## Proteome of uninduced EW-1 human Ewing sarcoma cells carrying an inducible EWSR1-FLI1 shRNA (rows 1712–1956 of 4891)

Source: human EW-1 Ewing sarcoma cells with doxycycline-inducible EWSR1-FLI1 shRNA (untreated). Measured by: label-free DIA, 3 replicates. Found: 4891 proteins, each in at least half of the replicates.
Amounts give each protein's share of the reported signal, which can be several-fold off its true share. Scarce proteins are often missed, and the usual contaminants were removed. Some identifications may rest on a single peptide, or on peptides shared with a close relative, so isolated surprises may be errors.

Rank,Gene,Accession,Name,Abundance (ppm)
1712,MRPL19,P49406,Large ribosomal subunit protein bL19m,74
1713,SIN3A,Q96ST3,Paired amphipathic helix protein Sin3a,74
1714,BTAF1,O14981,TATA-binding protein-associated factor 172,74
1715,PDXDC1,Q6P996,Pyridoxal-dependent decarboxylase domain-containing protein 1,74
1716,COPS5,Q92905,COP9 signalosome complex subunit 5,74
1717,DNPEP,Q9ULA0,Aspartyl aminopeptidase,74
1718,UTP15,Q8TED0,U3 small nucleolar RNA-associated protein 15 homolog,74
1719,LRRFIP1,Q32MZ4,Leucine-rich repeat flightless-interacting protein 1,74
1720,SERPINB6,P35237,Serpin B6,74
1721,EXOSC6,Q5RKV6,Exosome complex component MTR3,74
1722,SLC26A6,Q9BXS9,Solute carrier family 26 member 6,73
1723,MRPL37,Q9BZE1,Large ribosomal subunit protein mL37,73
1724,PPP2R1B,P30154,Serine/threonine-protein phosphatase 2A 65 kDa regulatory subunit A beta isoform,73
1725,CBFB,Q13951,Core-binding factor subunit beta,73
1726,PCBD2,Q9H0N5,Pterin-4-alpha-carbinolamine dehydratase 2,73
1727,TMED2,Q15363,Transmembrane emp24 domain-containing protein 2,73
1728,RPS26,P62854,Small ribosomal subunit protein eS26,73
1729,TMX3,Q96JJ7,Protein disulfide-isomerase TMX3,73
1730,MYO9B,Q13459,Unconventional myosin-IXb,73
1731,CLPP,Q16740,"ATP-dependent Clp protease proteolytic subunit, mitochondrial",73
1732,STX7,O15400,Syntaxin-7,73
1733,SKIC2,Q15477,Superkiller complex protein 2,73
1734,MRPS27,Q92552,Small ribosomal subunit protein mS27,73
1735,NRBP1,Q9UHY1,Nuclear receptor-binding protein,73
1736,KIF4A,O95239,Chromosome-associated kinesin KIF4A,73
1737,OGT,O15294,UDP-N-acetylglucosamine--peptide N-acetylglucosaminyltransferase 110 kDa subunit,73
1738,SPEN,Q96T58,Msx2-interacting protein,73
1739,SARS2,Q9NP81,"Serine--tRNA ligase, mitochondrial",73
1740,SRSF5,Q13243,Serine/arginine-rich splicing factor 5,73
1741,HCCS,P53701,Holocytochrome c-type synthase,73
1742,PAF1,Q8N7H5,RNA polymerase II-associated factor 1 homolog,73
1743,SEH1L,Q96EE3,Nucleoporin SEH1,73
1744,EARS2,Q5JPH6,"Nondiscriminating glutamyl-tRNA synthetase EARS2, mitochondrial",73
1745,ZNF207,O43670,BUB3-interacting and GLEBS motif-containing protein ZNF207,72
1746,ARL3,P36405,ADP-ribosylation factor-like protein 3,72
1747,PHIP,Q8WWQ0,PH-interacting protein,72
1748,VAV2,P52735,Guanine nucleotide exchange factor VAV2,72
1749,GID4,Q8IVV7,Glucose-induced degradation protein 4 homolog,72
1750,CISD2,Q8N5K1,CDGSH iron-sulfur domain-containing protein 2,72
1751,CDK5RAP3,Q96JB5,CDK5 regulatory subunit-associated protein 3,72
1752,SF3A2,Q15428,Splicing factor 3A subunit 2,72
1753,AAAS,Q9NRG9,Aladin,72
1754,NT5DC1,Q5TFE4,5'-nucleotidase domain-containing protein 1,71
1755,CHLSN,Q9BRJ6,Protein cholesin,71
1756,DMD,P11532,Dystrophin,71
1757,FNDC3A,Q9Y2H6,Fibronectin type-III domain-containing protein 3A,71
1758,UMPS,P11172,Uridine 5'-monophosphate synthase,71
1759,TMEM205,Q6UW68,Transmembrane protein 205,71
1760,PPP4R1,Q8TF05,Serine/threonine-protein phosphatase 4 regulatory subunit 1,71
1761,UBE2V1,Q13404,Ubiquitin-conjugating enzyme E2 variant 1,71
1762,AKR1C3,P42330,Aldo-keto reductase family 1 member C3,71
1763,LCP1,P13796,Plastin-2,71
1764,PPP4C,P60510,Serine/threonine-protein phosphatase 4 catalytic subunit,71
1765,LAMP1,P11279,Lysosome-associated membrane glycoprotein 1,71
1766,GORASP2,Q9H8Y8,Golgi reassembly-stacking protein 2,71
1767,CUL5,Q93034,Cullin-5,70
1768,TYRP1,P17643,"5,6-dihydroxyindole-2-carboxylic acid oxidase",70
1769,TPX2,Q9ULW0,Targeting protein for Xklp2,70
1770,QPRT,Q15274,Nicotinate-nucleotide pyrophosphorylase [carboxylating],70
1771,MRPL11,Q9Y3B7,Large ribosomal subunit protein uL11m,70
1772,AASS,Q9UDR5,"Alpha-aminoadipic semialdehyde synthase, mitochondrial",70
1773,ANK2,Q01484,Ankyrin-2,70
1774,PDCD10,Q9BUL8,Programmed cell death protein 10,70
1775,AQR,O60306,RNA helicase aquarius,70
1776,RPA3,P35244,Replication protein A 14 kDa subunit,70
1777,CHMP5,Q9NZZ3,Charged multivesicular body protein 5,70
1778,TIAL1,Q01085,Nucleolysin TIAR,70
1779,ARHGEF2,Q92974,Rho guanine nucleotide exchange factor 2,70
1780,PGRMC2,O15173,Membrane-associated progesterone receptor component 2,70
1781,GNPNAT1,Q96EK6,Glucosamine 6-phosphate N-acetyltransferase,70
1782,PPP1CC,P36873,Serine/threonine-protein phosphatase PP1-gamma catalytic subunit,70
1783,ECI2,O75521,Enoyl-CoA delta isomerase 2,70
1784,ZW10,O43264,Centromere/kinetochore protein zw10 homolog,70
1785,PXDN,Q92626,Peroxidasin homolog,70
1786,KIF2C,Q99661,Kinesin-like protein KIF2C,70
1787,EXOC4,Q96A65,Exocyst complex component 4,70
1788,PRPF4,O43172,U4/U6 small nuclear ribonucleoprotein Prp4,69
1789,YARS2,Q9Y2Z4,"Tyrosine--tRNA ligase, mitochondrial",69
1790,NDUFB10,O96000,NADH dehydrogenase [ubiquinone] 1 beta subcomplex subunit 10,69
1791,DENND4A,Q7Z401,C-myc promoter-binding protein,69
1792,FAM120A,Q9NZB2,Constitutive coactivator of PPAR-gamma-like protein 1,69
1793,SRRM1,Q8IYB3,Serine/arginine repetitive matrix protein 1,69
1794,TRMT1,Q9NXH9,tRNA (guanine(26)-N(2))-dimethyltransferase,69
1795,MFN1,Q8IWA4,Mitofusin-1,69
1796,RPL26,P61254,Large ribosomal subunit protein uL24,69
1797,FKBP8,Q14318,Peptidyl-prolyl cis-trans isomerase FKBP8,69
1798,RPRD1B,Q9NQG5,Regulation of nuclear pre-mRNA domain-containing protein 1B,69
1799,ANAPC7,Q9UJX3,Anaphase-promoting complex subunit 7,69
1800,MCCC1,Q96RQ3,"Methylcrotonoyl-CoA carboxylase subunit alpha, mitochondrial",69
1801,PPP2R5D,Q14738,Serine/threonine-protein phosphatase 2A 56 kDa regulatory subunit delta isoform,69
1802,CLPB,Q9H078,Mitochondrial disaggregase,69
1803,POFUT1,Q9H488,GDP-fucose protein O-fucosyltransferase 1,68
1804,CTNNBL1,Q8WYA6,Beta-catenin-like protein 1,68
1805,NUSAP1,Q9BXS6,Nucleolar and spindle-associated protein 1,68
1806,GBA1,P04062,Lysosomal acid glucosylceramidase,68
1807,MAN2A1,Q16706,Alpha-mannosidase 2,68
1808,SZT2,Q5T011,KICSTOR complex protein SZT2,68
1809,GALNT7,Q86SF2,N-acetylgalactosaminyltransferase 7,68
1810,KIF11,P52732,Kinesin-like protein KIF11,68
1811,STX11,O75558,Syntaxin-11,68
1812,GGCT,O75223,Gamma-glutamylcyclotransferase,68
1813,CSTF3,Q12996,Cleavage stimulation factor subunit 3,68
1814,CDC73,Q6P1J9,Parafibromin,68
1815,ENAH,Q8N8S7,Protein enabled homolog,68
1816,AASDHPPT,Q9NRN7,L-aminoadipate-semialdehyde dehydrogenase-phosphopantetheinyl transferase,68
1817,MRPS9,P82933,Small ribosomal subunit protein uS9m,68
1818,ACP1,P24666,Low molecular weight phosphotyrosine protein phosphatase,68
1819,CLASP1,Q7Z460,CLIP-associating protein 1,68
1820,DDRGK1,Q96HY6,DDRGK domain-containing protein 1,68
1821,ILKAP,Q9H0C8,Integrin-linked kinase-associated serine/threonine phosphatase 2C,68
1822,MYH14,Q7Z406,Myosin-14,68
1823,DIDO1,Q9BTC0,Death-inducer obliterator 1,68
1824,TPD52,P55327,Tumor protein D52,67
1825,FOCAD,Q5VW36,Focadhesin,67
1826,KRT8,P05787,"Keratin, type II cytoskeletal 8",67
1827,POLR2E,P19388,"DNA-directed RNA polymerases I, II, and III subunit RPABC1",67
1828,CLASP2,O75122,CLIP-associating protein 2,67
1829,LSM14B,Q9BX40,Protein LSM14 homolog B,67
1830,MRPL23,Q16540,Large ribosomal subunit protein uL23m,67
1831,GNA13,Q14344,Guanine nucleotide-binding protein subunit alpha-13,67
1832,RELA,Q04206,Transcription factor p65,67
1833,PRKAR2A,P13861,cAMP-dependent protein kinase type II-alpha regulatory subunit,67
1834,CYP20A1,Q6UW02,Cytochrome P450 20A1,67
1835,LRBA,P50851,Lipopolysaccharide-responsive and beige-like anchor protein,67
1836,LSM2,Q9Y333,U6 snRNA-associated Sm-like protein LSm2,67
1837,NUP50,Q9UKX7,Nuclear pore complex protein Nup50,67
1838,ARHGAP35,Q9NRY4,Rho GTPase-activating protein 35,67
1839,INTS3,Q68E01,Integrator complex subunit 3,67
1840,SELENBP1,Q13228,Methanethiol oxidase,67
1841,VPS4B,O75351,Vacuolar protein sorting-associated protein 4B,67
1842,MRPL38,Q96DV4,Large ribosomal subunit protein mL38,67
1843,NIPSNAP1,Q9BPW8,Protein NipSnap homolog 1,67
1844,ALDH1B1,P30837,"Aldehyde dehydrogenase X, mitochondrial",67
1845,CHCHD3,Q9NX63,MICOS complex subunit MIC19,67
1846,COTL1,Q14019,Coactosin-like protein,67
1847,PPP1R10,Q96QC0,Serine/threonine-protein phosphatase 1 regulatory subunit 10,67
1848,RBM34,P42696,RNA-binding protein 34,66
1849,GTF3C1,Q12789,General transcription factor 3C polypeptide 1,66
1850,KLHL7,Q8IXQ5,Kelch-like protein 7,66
1851,NDUFB9,Q9Y6M9,NADH dehydrogenase [ubiquinone] 1 beta subcomplex subunit 9,66
1852,AP1M1,Q9BXS5,AP-1 complex subunit mu-1,66
1853,RAC1,P63000,Ras-related C3 botulinum toxin substrate 1,66
1854,CFL2,Q9Y281,Cofilin-2,66
1855,LTN1,O94822,E3 ubiquitin-protein ligase listerin,66
1856,CELF1,Q92879,CUGBP Elav-like family member 1,66
1857,HSDL1,Q3SXM5,Inactive hydroxysteroid dehydrogenase-like protein 1,66
1858,INTS14,Q96SY0,Integrator complex subunit 14,66
1859,TCAF1,Q9Y4C2,TRPM8 channel-associated factor 1,66
1860,DBNL,Q9UJU6,Drebrin-like protein,66
1861,FNTA,P49354,Protein farnesyltransferase/geranylgeranyltransferase type-1 subunit alpha,66
1862,YKT6,O15498,Synaptobrevin homolog YKT6,66
1863,YTHDF2,Q9Y5A9,YTH domain-containing family protein 2,66
1864,ZCCHC3,Q9NUD5,Zinc finger CCHC domain-containing protein 3,66
1865,EPS15,P42566,Epidermal growth factor receptor substrate 15,66
1866,OXSR1,O95747,Serine/threonine-protein kinase OSR1,65
1867,HTT,P42858,Huntingtin,65
1868,PSME4,Q14997,Proteasome activator complex subunit 4,65
1869,ADCK2,Q7Z695,Uncharacterized aarF domain-containing protein kinase 2,65
1870,MGST3,O14880,"Glutathione S-transferase 3, mitochondrial",65
1871,TAF15,Q92804,TATA-binding protein-associated factor 2N,65
1872,PTK2B,Q14289,Protein-tyrosine kinase 2-beta,65
1873,ATP5MK,Q96IX5,"ATP synthase F(0) complex subunit k, mitochondrial",65
1874,NOC4L,Q9BVI4,Nucleolar complex protein 4 homolog,65
1875,SCLY,Q96I15,Selenocysteine lyase,65
1876,BIRC6,Q9NR09,Dual E2 ubiquitin-conjugating enzyme/E3 ubiquitin-protein ligase BIRC6,65
1877,POLR2H,P52434,"DNA-directed RNA polymerases I, II, and III subunit RPABC3",65
1878,NTMT1,Q9BV86,N-terminal Xaa-Pro-Lys N-methyltransferase 1,65
1879,ILK,Q13418,Scaffold protein ILK,65
1880,NUP85,Q9BW27,Nuclear pore complex protein Nup85,64
1881,PPP2R2A,P63151,Serine/threonine-protein phosphatase 2A 55 kDa regulatory subunit B alpha isoform,64
1882,NUDCD3,Q8IVD9,NudC domain-containing protein 3,64
1883,EXOSC2,Q13868,Exosome complex component RRP4,64
1884,PIN4,Q9Y237,Peptidyl-prolyl cis-trans isomerase NIMA-interacting 4,64
1885,RBM22,Q9NW64,Pre-mRNA-splicing factor RBM22,64
1886,MRPL2,Q5T653,Large ribosomal subunit protein uL2m,64
1887,POLDIP2,Q9Y2S7,Polymerase delta-interacting protein 2,64
1888,NOL10,Q9BSC4,Nucleolar protein 10,64
1889,ABCB11,O95342,Bile salt export pump,64
1890,RNF20,Q5VTR2,E3 ubiquitin-protein ligase BRE1A,64
1891,USP47,Q96K76,Ubiquitin carboxyl-terminal hydrolase 47,64
1892,RAB6A,P20340,Ras-related protein Rab-6A,64
1893,CPOX,P36551,"Oxygen-dependent coproporphyrinogen-III oxidase, mitochondrial",64
1894,CPT1A,P50416,"Carnitine O-palmitoyltransferase 1, liver isoform",64
1895,ACOT9,Q9Y305,"Acyl-coenzyme A thioesterase 9, mitochondrial",64
1896,HEXB,P07686,Beta-hexosaminidase subunit beta,64
1897,NIBAN2,Q96TA1,Protein Niban 2,64
1898,CCDC6,Q16204,Coiled-coil domain-containing protein 6,64
1899,MAP2K2,P36507,Dual specificity mitogen-activated protein kinase kinase 2,64
1900,RNASEH2B,Q5TBB1,Ribonuclease H2 subunit B,64
1901,HLTF,Q14527,Helicase-like transcription factor,64
1902,NPAT,Q14207,Protein NPAT,64
1903,MRPL24,Q96A35,Large ribosomal subunit protein uL24m,64
1904,EMG1,Q92979,Ribosomal RNA small subunit methyltransferase NEP1,64
1905,ARPC5,O15511,Actin-related protein 2/3 complex subunit 5,64
1906,VTA1,Q9NP79,Vacuolar protein sorting-associated protein VTA1 homolog,64
1907,APOE,P02649,Apolipoprotein E,63
1908,HSPBP1,Q9NZL4,Hsp70-binding protein 1,63
1909,VPS13C,Q709C8,Intermembrane lipid transfer protein VPS13C,63
1910,SGTB,Q96EQ0,Small glutamine-rich tetratricopeptide repeat-containing protein beta,63
1911,METTL3,Q86U44,N(6)-adenosine-methyltransferase catalytic subunit METTL3,63
1912,ABCF3,Q9NUQ8,ATP-binding cassette sub-family F member 3,63
1913,NUP188,Q5SRE5,Nucleoporin NUP188,63
1914,SLC25A22,Q9H936,Mitochondrial glutamate carrier 1,63
1915,CDK2,P24941,Cyclin-dependent kinase 2,63
1916,PTGES2,Q9H7Z7,Prostaglandin E synthase 2,63
1917,GTF2B,Q00403,Transcription initiation factor IIB,62
1918,NAE1,Q13564,NEDD8-activating enzyme E1 regulatory subunit,62
1919,RMDN1,Q96DB5,Regulator of microtubule dynamics protein 1,62
1920,SCAF4,O95104,SR-related and CTD-associated factor 4,62
1921,TMED5,Q9Y3A6,Transmembrane emp24 domain-containing protein 5,62
1922,CCDC88A,Q3V6T2,Girdin,62
1923,CEP250,Q9BV73,Centrosome-associated protein CEP250,62
1924,HOOK3,Q86VS8,Protein Hook homolog 3,62
1925,TEX10,Q9NXF1,Testis-expressed protein 10,62
1926,CDC27,P30260,Cell division cycle protein 27 homolog,62
1927,PPP1R12A,O14974,Protein phosphatase 1 regulatory subunit 12A,62
1928,TOMM34,Q15785,Mitochondrial import receptor subunit TOM34,62
1929,LAMB2,P55268,Laminin subunit beta-2,62
1930,UTP14A,Q9BVJ6,U3 small nucleolar RNA-associated protein 14 homolog A,62
1931,CTR9,Q6PD62,RNA polymerase-associated protein CTR9 homolog,62
1932,SCAF8,Q9UPN6,SR-related and CTD-associated factor 8,62
1933,RPS4Y1,P22090,"Small ribosomal subunit protein eS4, Y isoform 1",62
1934,CTBP1,Q13363,C-terminal-binding protein 1,61
1935,PPIF,P30405,"Peptidyl-prolyl cis-trans isomerase F, mitochondrial",61
1936,POGZ,Q7Z3K3,Pogo transposable element with ZNF domain,61
1937,RCN2,Q14257,Reticulocalbin-2,61
1938,ARPC1B,O15143,Actin-related protein 2/3 complex subunit 1B,61
1939,THOC1,Q96FV9,THO complex subunit 1,61
1940,WDR70,Q9NW82,WD repeat-containing protein 70,61
1941,HBS1L,Q9Y450,HBS1-like protein,61
1942,SBDS,Q9Y3A5,Ribosome maturation protein SBDS,61
1943,TST,Q16762,Thiosulfate sulfurtransferase,61
1944,NIPBL,Q6KC79,Nipped-B-like protein,61
1945,TSPYL5,Q86VY4,Testis-specific Y-encoded-like protein 5,61
1946,PCNP,Q8WW12,PEST proteolytic signal-containing nuclear protein,61
1947,HSPG2,P98160,Basement membrane-specific heparan sulfate proteoglycan core protein,61
1948,MPI,P34949,Mannose-6-phosphate isomerase,61
1949,MFF,Q9GZY8,Mitochondrial fission factor,60
1950,TSNAX,Q99598,Translin-associated protein X,60
1951,FABP5,Q01469,Fatty acid-binding protein 5,60
1952,FN3KRP,Q9HA64,Ketosamine-3-kinase,60
1953,GTF2H1,P32780,General transcription factor IIH subunit 1,60
1954,BAG2,O95816,BAG family molecular chaperone regulator 2,60
1955,STAU2,Q9NUL3,Double-stranded RNA-binding protein Staufen homolog 2,60
1956,MAST4,O15021,Microtubule-associated serine/threonine-protein kinase 4,60